# Homo sapiens MTO1 (5-taurinomethyluridine-[tRNA] synthase subunit MTO1, mitochondrial) [Q9Y2Z2]

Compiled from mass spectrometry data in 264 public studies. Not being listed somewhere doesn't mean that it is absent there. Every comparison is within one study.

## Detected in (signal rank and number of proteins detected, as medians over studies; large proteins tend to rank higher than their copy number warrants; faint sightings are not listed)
- OCI-AML2 cells	#1100 of 4400 (1 study)
- HCT-15 cells	#1500 of 5400 (1 study)
- KM12L4a cells	#1700 of 5600 (1 study)
- RC-K8 cells	#2100 of 7800 (1 study)
- KM12C cells	#2300 of 6800 (1 study)
- NCI-H929 cells	#2700 of 8500 (1 study)
- KM12SM cells	#2400 of 6700 (1 study)
- Huh7 cells (Homo sapiens with Severe acute respiratory syndrome coronavirus 2)	#2700 of 7600 (1 study)
- HBLAK cells	#1500 of 2400 (1 study)
- KM12 cells	#2200 of 4300 (1 study)
- VM-Cub-1 cells	#1700 of 2400 (1 study)
- H460 cells	#2800 of 6500 (1 study)
- 293T cells	#3000 of 7600 (1 study)
- 293T cells (Homo sapiens with Severe acute respiratory syndrome coronavirus 2)	#3000 of 7600 (1 study)
- bone marrow plasma cells	#2700 of 5900 (1 study)
- proximal tubular epithelial cells	#2900 of 6400 (1 study)
- OV231 cells	#3100 of 7200 (1 study)
- LS180 cells	#3900 of 11000 (1 study)
- 22Rv1 cells	#3200 of 7300 (1 study)
- MEL202 R625G-DEG cells	#3400 of 7900 (1 study)
- MIA PaCa-2 cells	#3200 of 6900 (4 studies, 2800 to 4000)
- N/TERT-1 keratinocytes	#3200 of 6900 (1 study)
- germinal vesicle oocytes	#3000 of 6000 (1 study)
- pancreatic cancer cells	#3000 of 5900 (2 studies, 1500 to 4400)
- EOL-1 cells	#3000 of 5900 (1 study)
- RPMI-8226 cells	#3100 of 6200 (2 studies, 2800 to 3300)
- SCC13 cells	#2600 of 4400 (1 study)
- JJN-3 cells	#3600 of 8400 (1 study)
- Ramos cells	#3200 of 6600 (1 study)
- HAP1 cells	#3400 of 7200 (7 studies, 1100 to 4800)
- occipital artery	#2600 of 4200 (1 study)
- OVCAR-8 cells	#3200 of 6300 (2 studies, 2200 to 4100)
- cultured cancer cells	#3600 of 8300 (1 study)
- embryoid bodies	#3900 of 9500 (1 study)
- BE(2)-C cells	#3500 of 7400 (1 study)
- Flp-In T-REx 293 cells	#3700 of 8300 (1 study)
- induced neurons	#3800 of 8700 (2 studies, 2300 to 5300)
- trophectoderm-like cells	#3800 of 8600 (1 study)
- MDA-MB-468 cells	#3900 of 8800 (2 studies, 3800 to 3900)
- SW1463 cells	#3800 of 8600 (1 study)
- OV81.2 cells	#3500 of 7200 (1 study)
- H1299 cells	#3600 of 7500 (2 studies, 2700 to 4500)
- HaCaT cells (Homo sapiens with Human alphaherpesvirus 1)	#3400 of 6600 (1 study)
- OCI-Ly1 cells	#3700 of 7900 (1 study)
- KYSE-270 cells	#3800 of 8300 (1 study)
- SW620 cells	#3500 of 6800 (1 study)
- D283 Med cells	#4100 of 9600 (1 study)
- hepatocytes	#3100 of 5200 (2 studies, 2700 to 3500)
- 2-cell embryo	#3300 of 6100 (1 study)
- kidney tubulointerstitium	#3500 of 6800 (1 study)
- AML cells	#3400 of 6200 (2 studies, 3300 to 3500)
- CD4+ T cells	#3800 of 7700 (1 study)
- MCF7 cells	#3800 of 7800 (9 studies, middle half 2400 to 5000)
- 1321N1 cells	#4500 of 11000 (1 study)
- lymphoma cell lines	#4200 of 9100 (1 study)
- HCT116 cells	#3800 of 7200 (11 studies, middle half 3700 to 4200)
- THP-1 macrophages	#3300 of 5600 (1 study)
- Merkel cell carcinoma xenograft tumor (Homo sapiens with Mus musculus)	#4700 of 11000 (1 study)
- patient-derived tumoroids	#3700 of 6600 (1 study)
- RKO cells	#3600 of 6100 (4 studies, 1800 to 4900)
- SCaBER cells	#3400 of 5400 (1 study)
- cancer cell lines	#3800 of 6900 (2 studies, 3600 to 4100)
- PEO1 cells	#3600 of 6300 (1 study)
- NALM-6 cells	#4200 of 8100 (1 study)
- MM.1S cells	#4100 of 7600 (2 studies, 3500 to 4600)
- urothelial cells	#4100 of 7500 (1 study)
- LS174T cells	#3600 of 6000 (1 study)
- THP-1 cells	#3700 of 6200 (4 studies, 2800 to 4800)
- KBM-7 cells	#4100 of 7500 (1 study)
- K562 cells	#4000 of 7100 (12 studies, middle half 3300 to 4600)
- SK-MEL-28 cells	#4900 of 11000 (1 study)
- urothelial cells (Homo sapiens with BK polyomavirus)	#4100 of 7500 (1 study)
- NB1 cells	#4300 of 8300 (2 studies, 3200 to 5500)
- MDA-MB-231 cells	#4000 of 7300 (7 studies, 3400 to 5700)
- GP2d cells	#3800 of 6200 (1 study)
- AsPC-1 cells	#3900 of 6700 (1 study)
- renal proximal tubular epithelial cells (Homo sapiens with BK polyomavirus)	#4200 of 7500 (1 study)
- A673 cells	#3800 of 6300 (1 study)
- Huh7 cells	#4200 of 7500 (8 studies, middle half 3800 to 4600)
- liver	#4000 of 6900 (2 studies, 2800 to 5300)
- renal proximal tubular epithelial cells	#4200 of 7500 (1 study)
- MV4-11 cells	#4200 of 7400 (3 studies, 4100 to 4400)
- A431 cells	#4400 of 8000 (2 studies, 3800 to 4900)
- SU.86.86 cells	#4400 of 7900 (1 study)
- HepG2 cells	#4500 of 8200 (9 studies, middle half 3900 to 5000)
- A549 cells (Homo sapiens with Influenza A virus)	#4600 of 8800 (2 studies, 3500 to 5800)
- prefrontal cortex	#4600 of 8500 (1 study)
- MEG-01 cells	#4200 of 7300 (2 studies, 3700 to 4800)
- SaOS-2 cells	#4100 of 7000 (1 study)
- colon cancer cells	#3900 of 6100 (1 study)
- MAST109 cells	#4700 of 8700 (1 study)
- MCF10A cells	#4300 of 7300 (4 studies, 3700 to 5100)
- Panc-1 cells	#4100 of 6800 (4 studies, 3400 to 4900)
- Huh7 cells (Homo sapiens with MERS coronavirus)	#4100 of 6900 (1 study)
- Ishikawa cells	#4100 of 6800 (1 study)
- NCI-H1568 cells	#4200 of 7200 (1 study)
- KCNR cells	#4700 of 8700 (1 study)
- osteosarcoma cells	#4300 of 7100 (1 study)
- liver spheroids	#3900 of 5900 (1 study)
- blastocyst	#3900 of 5800 (1 study)
- BT-20 cells	#4600 of 8100 (1 study)
- mesenchymal stem cells	#4000 of 6300 (1 study)
- Mast97 cells	#4800 of 8700 (1 study)
- Hs 578T cells	#3900 of 5800 (1 study)
- OVCAR-3 cells	#4800 of 8700 (2 studies, 3800 to 5900)
- T-REx-293 cells	#4900 of 8900 (1 study)
- skin fibroblasts	#4200 of 6500 (2 studies, 2400 to 6000)
- kidney tubular epithelial cells	#5100 of 9200 (1 study)
- HT-1080 cells	#4900 of 8500 (2 studies, 4700 to 5100)
- giant cell tumor of bone cells	#4500 of 7000 (1 study)
- neural stem cells	#4900 of 8400 (2 studies, 4400 to 5400)
- A549 cells	#4800 of 7900 (5 studies, 3100 to 5800)
- HaCaT cells	#4900 of 8100 (2 studies, 3100 to 6700)
- SEM cells	#4900 of 8100 (1 study)
- bone marrow mesenchymal stem cells	#4500 of 7100 (1 study)
- Huh7 cells (Homo sapiens with SARS coronavirus)	#4400 of 6500 (1 study)
- HEK293 cells	#4700 of 7500 (17 studies, middle half 4300 to 5000)
- HEK293T cells	#4700 of 7600 (11 studies, middle half 4100 to 5000)
- colorectal cancer organoids	#4400 of 6400 (1 study)
- LNCaP cells	#4700 of 7600 (2 studies, 3800 to 5700)
- A375 cells	#5200 of 9000 (1 study)
- A2780 cells	#4800 of 7600 (2 studies, 4500 to 5100)
- NCI-H2030 cells	#4900 of 7900 (1 study)
- Flp-In 293 cells	#4900 of 7700 (1 study)
- LP-1 cells	#5000 of 8100 (1 study)
- valve interstitial cells	#4900 of 7600 (1 study)
- Jurkat cells	#5000 of 7700 (3 studies, 4500 to 5200)
- gastric cancer cell lines	#4900 of 7500 (1 study)
- U2OS cells	#5200 of 8300 (4 studies, 4500 to 6100)
- embryonic stem cells	#5100 of 8100 (4 studies, 4200 to 5900)
- BT-549 cells	#4900 of 7200 (2 studies, 4600 to 5100)
- LPS141 cells	#5200 of 8200 (1 study)
- DAOY cells	#4800 of 7000 (1 study)
- SUM159PT cells	#4900 of 7200 (1 study)
- SW480 cells	#5300 of 8500 (3 studies, 3800 to 5900)
- induced pluripotent stem cells	#5100 of 7900 (9 studies, middle half 4400 to 5200)
- osteoblasts	#4900 of 7100 (1 study)
- SNU-C5 cells (Homo sapiens with Escherichia coli)	#5600 of 9100 (1 study)
- BLM cells	#5100 of 7700 (1 study)
- COR-L24 cells	#5400 of 8500 (1 study)
- SH-SY5Y cells	#5400 of 8600 (4 studies, 3100 to 6100)
- HT-29 cells	#5100 of 7500 (3 studies, 4800 to 5600)
- fibroblasts	#5100 of 7600 (1 study)
- prostate cancer cells	#5800 of 9600 (1 study)
- SK-MEL-2 cells	#5300 of 8000 (1 study)
- SNU-C5 cells	#5300 of 8000 (1 study)
- glioma stem cells	#5500 of 8500 (2 studies, 4400 to 6600)
- DLD-1 cells	#5800 of 9300 (2 studies, 5500 to 6000)
- HEK293 Flp-In cells	#5500 of 8400 (1 study)
- H441 cells	#5200 of 7600 (1 study)
- SK-N-BE(2) cells	#5200 of 7600 (1 study)
- lentoid bodies	#5700 of 8700 (1 study)
- LS1034 cells	#5500 of 7900 (1 study)
- OPM-2 cells	#5600 of 8100 (1 study)
- PSN1 cells	#5900 of 8900 (1 study)
- foreskin fibroblasts	#6100 of 9000 (1 study)
- NCI-H660 cells	#6400 of 9500 (1 study)
- iPSC-derived macrophages	#6400 of 9100 (1 study)

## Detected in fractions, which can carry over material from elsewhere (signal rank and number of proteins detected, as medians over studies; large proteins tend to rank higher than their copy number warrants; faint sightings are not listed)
- MCF-12F cells, mitochondria	#140 of 2100 (1 study)
- MDA-MB-231 cells, mitochondria	#380 of 2100 (1 study)
- T47D cells, mitochondria	#400 of 2100 (1 study)
- K562 cells, mitochondria	#770 of 3100 (1 study)
- HEK293 cells, mitochondria	#830 of 3000 (2 studies, 420 to 1200)
- engineered vascular tissue, ECM-enriched extract (guanidine)	#1700 of 7800 (1 study)

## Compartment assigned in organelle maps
- mitochondrion	NCI-H1975 cells, NCI-H2009 cells, Flp-In 293 cells, U2OS cells, HEK293 cells, THP-1 cells
- mitochondrial matrix	HEK293 cells, HCC827 cells, U251 cells

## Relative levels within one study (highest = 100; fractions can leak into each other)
- HCC1937 cells 100, SK-BR-3 cells 80, LCC2 cells 76, BT-549 cells 73, down to HCC1569 cells 49
- HCC1419 cells 100, HCC38 cells 88, CAL-51 cells 87, MCF7 cells 84, down to SUM149PT cells 54
- HCC2157 cells 100, MDA-MB-453 cells 73, BT-549 cells 67, HCC1937 cells 59, down to SUM185PE cells 45
- EOL-1 cells 100, MV4-11 cells 45, HL-60 cells 35, MOLM-13 cells 33, down to KG-1a cells 10
- MN-60 cells 100, BE-13 cells 71, CCRF-SB cells 63, ALL-SIL cells 63, down to NALM-16 cells 35
- KYSE-270 cells 100, SU.86.86 cells 70, COR-L24 cells 49, TT cells 22
- fractions of MDA-MB-231 cells: motile vesicles 100, large extracellular vesicles 39, blebbisomes 39, small extracellular vesicles 5

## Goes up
- orthochromatic stage vs polychromatophilic stage, in FACS-sorted erythroid cells from in vitro differentiation of human CD34+ hematopoietic stem and progenitor cells: 2.3× (n=4)
- auranofin vs untreated control, in human HCT116 colorectal carcinoma cells: 3.2× (n=3)
- FLAG-UPF3A overexpression vs wild type, in human HEK293 cells: quantified only in UPF3A overexpression (n=4)
- MFN2-FLAG re-expression vs MFN2 knockout, in human HEK293 cells: 1.7× (n=5)
- hypoxia (1% O2, 1 week) vs normoxia (21% O2), in human HEK293 wild-type cells: 1.5× (n=3)
- Ngn2-induced neurons (18 days) vs hiPSCs, in human hiPSC-derived Ngn2-induced neurons vs human hiPSCs: 4.3× (n=2)
- iPSC 201B7 vs parental dermal fibroblasts, in human induced pluripotent stem cells 201B7 vs human dermal fibroblasts HDF1388 in culture: 2.9× (n=3)
- day 28 of neuronal differentiation vs undifferentiated iPSCs, in human KOLF2.1J iPSCs differentiated into neurons in culture: 3.3× (n=5)
- differentiated vs undifferentiated, wild type, in human SH-SY5Y neuroblastoma cells: 2.2× (n=3)

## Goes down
- IFN-beta deltaS13 10x vs mock, in human A549 lung epithelial cells carrying an ISG15-promoter Renilla reporter (AIR cells): 1.7× (n=3)
- nsp15 K290A EndoU mutant vs wild-type SARS-CoV-2 (72 h), in human stem cell-derived lung alveolar type II epithelial cells: 2.1× (n=3)
- EBV infection (28 days) vs uninfected, in primary B cells isolated from human peripheral blood and cultured: 1.3× (n=3)
- tazemetostat vs DMSO, wild-type HIV-1 infection, in human CD4+ T cells infected in vitro with wild-type HIV-1: 1.9× (n=6)
- covalent PIN1 inhibitor CL41 vs DMSO, in cultured human cells: 1.5× (n=2)
- covalent PIN1 inhibitor CL71 vs DMSO, in cultured human cells: 1.4× (n=2)
- embryoid body differentiation vs undifferentiated stem cells, in embryoid bodies differentiated from human HS980 embryonic stem cells vs human HS980 embryonic stem cells: 1.4× (n=3)
- Sendai virus (8 h) vs uninfected, in human fibroblast cells: 1.3× (n=2)
- indisulam (24 h) vs DMSO, in human HCT116 cells: 1.6× (n=6)
- MFN2 knockout vs wild type, in human HEK293 cells: 1.6× (n=5)
- COX6B1 knockout vs wild type, in human HEK293 cells: 2.2× (n=3)
- SDHA knockout vs control, in human HEK293 cells: 1.9× (n=3)
- chronic heat stress 39 °C for 4 days vs 37 °C, wild type, in human HEK293T cells: 1.7× (n=3)
- chronic heat stress 39 °C for 1 day vs 37 °C, Hsp90α knockout, in human HEK293T cells: 1.7× (n=3)
- chronic heat stress 39 °C for 4 days vs 37 °C, Hsp90α knockout, in human HEK293T cells: 2× (n=3)
- chronic heat stress 39 °C for 1 day vs 37 °C, Hsp90β knockout, in human HEK293T cells: 1.6× (n=3)
- chronic heat stress 39 °C for 4 days vs 37 °C, Hsp90β knockout, in human HEK293T cells: 1.8× (n=3)
- elesclomol with CuCl2 vs vehicle (DMSO), in human HT-1080 fibrosarcoma cells: 1.5× (n=3)
- Zika virus infection vs mock, in empty-vector control cells, in human Huh7.5 hepatoma cells transduced with lentivirus: 2.6× (n=4)
- induced hepatocytes vs iPSCs, both control, in induced hepatocytes differentiated from human iPSCs in culture vs human induced pluripotent stem cells: 2.2× (n=5)
- day 1 vs day 0 of neuronal differentiation, in H9 human embryonic stem cells differentiating into induced neurons by NGN2 induction: 1.5× (n=2)
- day 2 vs day 0 of neuronal differentiation, in H9 human embryonic stem cells differentiating into induced neurons by NGN2 induction: 1.7× (n=2)
- day 4 vs day 0 of neuronal differentiation, in H9 human embryonic stem cells differentiating into induced neurons by NGN2 induction: 1.5× (n=2)
- day 6 vs day 0 of neuronal differentiation, in H9 human embryonic stem cells differentiating into induced neurons by NGN2 induction: 1.7× (n=2); this study has 3 more such comparisons
- day 17 of differentiation vs day 0, in human induced pluripotent stem cells differentiated into keratinocytes in culture: 2.6× (n=5)
- day 1 vs day 0 of doxycycline-induced NGN3 differentiation, in human NGN3-inducible iPSC-derived neurons (NGN3m line) differentiated in culture: quantified only in Day 0 (n=3)
- day 3 vs day 0 of doxycycline-induced NGN3 differentiation, in human NGN3-inducible iPSC-derived neurons (NGN3m line) differentiated in culture: quantified only in Day 0 (n=3)
- HSV-1 (MOI 1, 5 days) vs mock infection, in human iPSC-derived (KOLF2.1J) neurons differentiated for 21 days: 1.5× (n=3)
- day 9 of differentiation vs day 0 iPSCs, in human Ff-I01 iPSCs differentiated into hepatocyte-like cells in 2D culture: 1.8× (n=3)
- day 11 of differentiation vs day 0 iPSCs, in human Ff-I01 iPSCs differentiated into hepatocyte-like cells in 2D culture: 1.6× (n=3)
- heat shock (1 h recovery) vs mock shock, in NP-40-soluble proteins of human K562 cells: 1.4× (n=3)
- heat shock (2 h recovery) vs mock shock, in NP-40-soluble proteins of human K562 cells: 1.4× (n=3)
- compound T (48 h) vs DMSO, in human LNCaP cells: 2.1× (n=3)
- day 15 of differentiation vs day 0, wild type, in human LUHMES cells differentiated towards neurons in culture: 2.8× (n=3)
- TGF-β1 (10 days) vs untreated, in human MCF10A cells: 1.9× (n=2)
- STARD7 shRNA knockdown vs control shRNA, in human MCF7 breast cancer cells: 1.8× (n=3)
- 100 nM crenolanib vs DMSO control, in human MOLM-14 acute myeloid leukemia cells: 1.3× (n=3)
- crenolanib plus HPI-1 combination vs DMSO control, in human MOLM-14 acute myeloid leukemia cells: 1.3× (n=3)
- DOT1L inhibitor plus EZH2 inhibitor vs DMSO, in human OCI-Ly18 diffuse large B cell lymphoma cells: 1.7× (n=4)
- 5 uM brequinar (7 days) vs DMSO, in human PaTu-8902 pancreatic cancer cells: 1.3× (n=3)
- 5 uM brequinar (24 h) vs DMSO, in human PaTu-8988T pancreatic cancer cells: 1.5× (n=3)
- PC3 prostate cancer cells vs benign RWPE-1 cells, both in MEM, in human PC3 prostate cancer cells vs human RWPE-1 benign prostate epithelial cells: 1.7× (n=3)
- CTCF degradation by IAA (48 h) vs untreated, in human SEM B-cell acute lymphoblastic leukemia cells carrying an auxin-inducible degron on CTCF: 1.3× (n=3)
- 500 nM decitabine vs untreated, in human SKOV3-IP1 ovarian cancer cells: 4.3× (n=3)
- acidic pH 6.4 vs pH 7.4, both in hypoxia, in human SW1222 colorectal cancer cells: 1.6× (n=3)
- 40 nM bis-HTE-dd-cGAMP for 18 h vs untreated, in human THP-1 monocytic cells: 1.8× (n=4)

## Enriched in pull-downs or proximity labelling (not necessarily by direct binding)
- 3xFLAG-AMBRA1 pull-down vs 3xFLAG alone, both with pevonedistat, in anti-FLAG pull-downs from human BT-12 atypical teratoid rhabdoid tumor cells: 4.3× (n=5)
- 3xFLAG-AMBRA1 pull-down vs 3xFLAG alone, both with pevonedistat, in anti-FLAG pull-downs from human CHLA-266 atypical teratoid rhabdoid tumor cells: 2.4× (n=5)
- RAF1 catalytic domain-TurboID vs GFP-TurboID, both serum starved for 20 h, in streptavidin pull-downs of biotinylated proteins from human cells with doxycycline-inducible TurboID fusions: 2.4× (n=3)
- RAF1 catalytic domain-TurboID vs GFP-TurboID, both amino acid starved for 30 min, in streptavidin pull-downs of biotinylated proteins from human cells with doxycycline-inducible TurboID fusions: 2.2× (n=3)
- wild-type GCase pull-down vs empty vector control, in anti-FLAG pull-downs from human Flp-In T-REx HEK293 cells inducibly expressing V5-FLAG-tagged GCase or empty vector: 8.8× (n=2)
- E326K GCase pull-down vs empty vector control, in anti-FLAG pull-downs from human Flp-In T-REx HEK293 cells inducibly expressing V5-FLAG-tagged GCase or empty vector: 8.8× (n=2)
- L444P GCase pull-down vs empty vector control, in anti-FLAG pull-downs from human Flp-In T-REx HEK293 cells inducibly expressing V5-FLAG-tagged GCase or empty vector: 9.9× (n=2)
- MTS-APEX2 labelling pull-down vs negative control, in streptavidin pull-downs of biotin-labelled proteins from human HEK293 cells expressing mitochondrial matrix-targeted APEX2: quantified only in MTS-APEX2 (n=3)
- EGFP-MAST1 truncation mast27 pull-down vs EGFP alone, in GFP-Trap pull-downs from human HEK293 cells overexpressing EGFP-tagged constructs: 19× (n=3)
- EGFP-MAST1 truncation mast116 pull-down vs EGFP alone, in GFP-Trap pull-downs from human HEK293 cells overexpressing EGFP-tagged constructs: 25× (n=3)
- EGFP-MAST1 truncation mast168 pull-down vs EGFP alone, in GFP-Trap pull-downs from human HEK293 cells overexpressing EGFP-tagged constructs: 31× (n=3)
- TwinStrep-AMPK alpha1 pull-down vs vector control pull-down, in Strep affinity pull-downs from human HEK293T cells: 4.1× (n=3)
- AS25 monobody pull-down vs HA4 Y87A control monobody pull-down, in streptavidin pull-downs with biotinylated monobodies from human K562 cell lysate: 2.5× (n=3)

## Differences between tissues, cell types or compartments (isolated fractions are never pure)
- membrane/organelle fraction vs cytosol, resting cells, in Homo sapiens CD4+ T cells: 3.8× higher (n=3)
- nuclear fraction vs cytoplasmic fraction, in Homo sapiens HEK293F cells: quantified only in cytoplasm input (n=4)
- liver sinusoidal endothelial cells vs hepatocytes, in Homo sapiens: 13× lower (n=3)
- MoVes vs small EVs, in extracellular vesicles from human MDA-MB-231 breast cancer cells: 18× higher (n=3)